## 4-Hydroxyproline

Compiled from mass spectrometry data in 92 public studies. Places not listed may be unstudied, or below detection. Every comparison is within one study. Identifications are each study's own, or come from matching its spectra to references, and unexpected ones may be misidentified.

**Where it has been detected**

• blood serum (Mus musculus); 8 studies
• blood serum (Homo sapiens); 7 studies
• blood plasma (Homo sapiens); 6 studies
• liver (Mus musculus); 5 studies
• urine (Homo sapiens); 4 studies
• heart (Mus musculus); 4 studies
• blood plasma (Mus musculus); 3 studies
• kidney (Mus musculus); 2 studies
• urine (Mus musculus); 2 studies
• retina (Mus musculus); 2 studies
• feces (Mus musculus); 2 studies
• brain (Mus musculus); 2 studies
• whole body (Apis mellifera); 1 study
• mixed tissues (Ardisia japonica); 1 study
• blood serum (Bos taurus); 1 study
• milk (Capra hircus); 1 study
• larva (Danio rerio); 1 study
• HEK293T cells (Homo sapiens); 1 study
• breast (Homo sapiens); 1 study
• armpit skin surface (Homo sapiens); 1 study
• saliva (Homo sapiens); 1 study
• pancreatic cyst fluid (Homo sapiens); 1 study
• 8988T cells (Homo sapiens); 1 study
• CAR T cells (Homo sapiens); 1 study
• HK-2 cells (Homo sapiens); 1 study
• 786-O cells (Homo sapiens); 1 study
• 786-M1A cells (Homo sapiens); 1 study
• 786-M2A cells (Homo sapiens); 1 study
• brain organoids (Homo sapiens); 1 study
• colorectal cancer cells (Homo sapiens); 1 study
• rectal tumor (Homo sapiens); 1 study
• KURAMOCHI cells (Homo sapiens); 1 study
• U2OS cells (Homo sapiens); 1 study
• CAL-120 cells (Homo sapiens); 1 study
• HCC1806 cells (Homo sapiens); 1 study
• Hs 578T cells (Homo sapiens); 1 study
• MCF7 cells (Homo sapiens); 1 study
• MDA-MB-231 cells (Homo sapiens); 1 study
• MDA-MB-468 cells (Homo sapiens); 1 study
• SUM159PT cells (Homo sapiens); 1 study
• HT-1080 cells (Homo sapiens); 1 study
• HEK293 cells (Homo sapiens); 1 study
• iPSC-derived cardiomyocytes (Homo sapiens); 1 study
• blood (Homo sapiens); 1 study
• red blood cells (Homo sapiens); 1 study
• red blood cells (Homo sapiens with Plasmodium falciparum); 1 study
• clear cell renal cell carcinoma (Homo sapiens); 1 study
• kidney (Homo sapiens); 1 study
• pupa (Megachile rotundata); 1 study
• placenta (Mus musculus); 1 study
• quadriceps muscle (Mus musculus); 1 study
• podocytes (Mus musculus); 1 study
• tumor-infiltrating neutrophils (Mus musculus); 1 study
• intestinal epithelial cells (Mus musculus); 1 study
• Fh1fl/fl cells (Mus musculus); 1 study
• Fh1-/- cells (Mus musculus); 1 study
• kidney epithelial cells (Mus musculus); 1 study
• lung (Mus musculus); 1 study
• heart ventricle (Mus musculus); 1 study
• skeletal muscle (Mus musculus); 1 study
• subcutaneous adipose tissue (Mus musculus); 1 study
• cerebral cortex (Mus musculus); 1 study
• mesenchymal stem cells (Mus musculus); 1 study
• cecal contents (Mus musculus); 1 study
• spleen (Mus musculus); 1 study
• dorsal root ganglion (Mus musculus); 1 study
• HY19636 cells (Mus musculus); 1 study
• frontal cortex (Mus musculus); 1 study
• feces (Mus musculus with Limosilactobacillus reuteri); 1 study
• Pfa1 cells (Mus musculus); 1 study
• extensor digitorum longus muscle (Mus musculus); 1 study
• soleus muscle (Mus musculus); 1 study
• astrocytes (Mus musculus); 1 study
• small cell lung cancer cells (Mus musculus); 1 study
• splenic Tfh cells (Mus musculus); 1 study
• CD8+ T cells (Mus musculus); 1 study
• placenta (Rattus norvegicus); 1 study
• amniotic fluid (Rattus norvegicus); 1 study
• cerebrospinal fluid (Rattus norvegicus); 1 study
• cultured cells (Staphylococcus aureus); 1 study
• seed (Vigna unguiculata); 1 study
• wine (Vitis vinifera); 1 study
• leaf (Zea mays); 1 study

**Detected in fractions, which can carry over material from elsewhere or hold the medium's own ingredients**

• BeWo cells, culture medium (Homo sapiens); 1 study
• BT-474 cells, culture medium (Homo sapiens); 1 study
• heart interstitial fluid, interstitial fluid (Mus musculus); 1 study
• kidney interstitial fluid, interstitial fluid (Mus musculus); 1 study
• liver interstitial fluid, interstitial fluid (Mus musculus); 1 study
• lung interstitial fluid, interstitial fluid (Mus musculus); 1 study
• mesenchymal stem cells, cytosol (Mus musculus); 1 study
• mesenchymal stem cells, mitochondria (Mus musculus); 1 study
• HEC-1-A cells, culture medium (Streptococcus pyogenes with Homo sapiens); 1 study

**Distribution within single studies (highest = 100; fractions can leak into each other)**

• Mus musculus: liver 100, kidney 56, lung 52, heart 24
• Mus musculus: liver interstitial fluid interstitial fluid 100, kidney interstitial fluid interstitial fluid 48, lung interstitial fluid interstitial fluid 37, heart interstitial fluid interstitial fluid 10
• Homo sapiens: HK-2 cells 100, 786-M2A cells 17, 786-M1A cells 17, 786-O cells 15

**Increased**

• BST204 100 mg/kg plus 5-FU vs 5-FU alone, in tumor-bearing mice, in blood plasma of BALB/c mice: 1.9-fold (n=6)
• BST204 200 mg/kg plus 5-FU vs 5-FU alone, in tumor-bearing mice, in blood plasma of BALB/c mice: 1.8-fold (n=6)
• PTEN, TP53 and NF1 knockout vs wild type, all 4 months old, in human iPSC-derived brain organoids: 3.2-fold (n=5)
• VISA mutant 2 vs parent strain MM66, in cells of Staphylococcus aureus hVISA strain MM66: 2.4-fold (n=3)
• CHCHD10 S55L mutant vs wild type at 225 days, in heart tissue of mice: 1.9-fold (n=5)
• cystine deprivation vs complete medium, in human HT1080 fibrosarcoma cells: 1.6-fold (n=3)
• Dars2 knockout vs control, both Dars2 fl/fl mice given tamoxifen, in intestinal epithelial cells from the proximal small intestine of adult Dars2 fl/fl mice: 1.5-fold (n=8)
• moderate hyperglycemia (intensive insulin) vs severe hyperglycemia (standard insulin) in streptozotocin diabetes, in kidney cortex of male Sprague Dawley rats: 1.6-fold (n=12)
• ndufs2-/- vs wild type, in whole 7-day-old zebrafish larvae: 1.8-fold (n=3)
• 35 °C vs 25 °C germination, both dark and 80% water, in seeds of cowpea (Vigna unguiculata): 1.7-fold (n=3)
• 35 °C vs 25 °C germination, both 12 h light and 140% water, in seeds of cowpea (Vigna unguiculata): 1.8-fold (n=3)
• BST204 100 mg/kg plus 5-FU vs 5-FU alone, in tumor-bearing mice, in skeletal muscle of BALB/c mice: 3.1-fold (n=6)
• BST204 200 mg/kg plus 5-FU vs 5-FU alone, in tumor-bearing mice, in skeletal muscle of BALB/c mice: 3.5-fold (n=6)
• AP20187 4 h vs vehicle, wild-type ATF4, in human U2OS osteosarcoma cells with AP20187-dimerizable PERK: 1.8-fold (n=3)
• AP20187 8 h vs vehicle, wild-type ATF4, in human U2OS osteosarcoma cells with AP20187-dimerizable PERK: 1.9-fold (n=3)
• AP20187 24 h vs vehicle, wild-type ATF4, in human U2OS osteosarcoma cells with AP20187-dimerizable PERK: 1.6-fold (n=3)

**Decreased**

• 786-M1A ccRCC cells vs HK2 renal epithelial cells, in human 786-M1A clear cell renal carcinoma metastatic cells cultured in Plasmax with 2.5% FBS vs human HK2 renal proximal tubule epithelial cells cultured in Plasmax with 2.5% FBS: 4.2-fold (n=12)
• 786-M2A ccRCC cells vs HK2 renal epithelial cells, in human 786-M2A clear cell renal carcinoma metastatic cells cultured in Plasmax with 2.5% FBS vs human HK2 renal proximal tubule epithelial cells cultured in Plasmax with 2.5% FBS: 4.3-fold (n=12)
• 786-O ccRCC cells vs HK2 renal epithelial cells, in human 786-O clear cell renal carcinoma cells cultured in Plasmax with 2.5% FBS vs human HK2 renal proximal tubule epithelial cells cultured in Plasmax with 2.5% FBS: 4.7-fold (n=12)
• 5-FU vs untreated, in tumor-bearing mice, in blood plasma of BALB/c mice: 2.6-fold (n=6)
• moderate COVID-19 vs SARS-CoV-2 negative, in serum of patients tested for SARS-CoV-2: 1.8-fold (n=15)
• severe COVID-19 vs SARS-CoV-2 negative, in serum of patients tested for SARS-CoV-2: 2.3-fold (n=15)
• PTEN, TP53, CDKN2A and CDKN2B knockout vs wild type, both 4 months old, in human iPSC-derived brain organoids: 2.4-fold (n=5)
• PRODH2 knock-in vs PRODH2(Stop) control knock-in, in CD22-CAR T cells engineered from human primary CD8 T cells expanded in culture: 2.1-fold (n=5)
• PRODH2 overexpression vs empty vector control, in human CD8+ T cells cultured and transduced with lentivirus: 2.3-fold (n=5)
• G6pd knockout vs G6pd control, in activated splenic naive CD8+ T cells from male C57BL/6J mice, cultured with anti-CD3, anti-CD28 and IL-2 for 24 h: 1.9-fold (n=3)
• SPF microbiota colonization vs germ-free, in cecum content of 12-week-old mice: 7.8-fold (n=7)
• VISA mutant 3 vs parent strain MM66, in cells of Staphylococcus aureus hVISA strain MM66: quantified only in MM66 parent (n=3)
• ketogenic diet vs standard diet, in feces of AOM/DSS-treated C57BL/6 mice with a humanized gut microbiome: 18-fold (n=8)
• cecal ligation and puncture sepsis (24 h) vs sham, both given 12C-serine, in kidney of adult mice: 1.6-fold (n=4)
• severe hyperglycemia (streptozotocin diabetes, standard insulin) vs non-diabetic control, in kidney cortex of male Sprague Dawley rats: 1.8-fold (n=12)
• Ndufs4 knockout vs wild type, in liver of male P45-50 mice after overnight fasting: 1.6-fold (n=19)
• hypoxia vs normoxia, in bone marrow mesenchymal stem cells from mouse, commercially obtained, cultured: 1.5-fold (n=4)
• hypoxia vs normoxia, in mitochondrial fraction of mouse bone marrow mesenchymal stem cells, cultured: 2.3-fold (n=4)
• soaked 5 h vs control (unsoaked) seeds, in seeds of cowpea (Vigna unguiculata): 2.5-fold (n=3)
• 5-FU vs untreated, in tumor-bearing mice, in skeletal muscle of BALB/c mice: 6.2-fold (n=6)

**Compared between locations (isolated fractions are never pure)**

• kidney vs heart, in Mus musculus: 1.7-fold higher (n=8)
• kidney vs heart interstitial fluid, in Mus musculus interstitial fluid: 3.8-fold higher (n=8)
• liver vs heart, in Mus musculus: 3.4-fold higher (n=8)
• liver vs heart interstitial fluid, in Mus musculus interstitial fluid: 7-fold higher (n=8)
• lung vs heart, in Mus musculus: 2.1-fold higher (n=7)
• lung vs heart interstitial fluid, in Mus musculus interstitial fluid: 4.9-fold higher (n=8)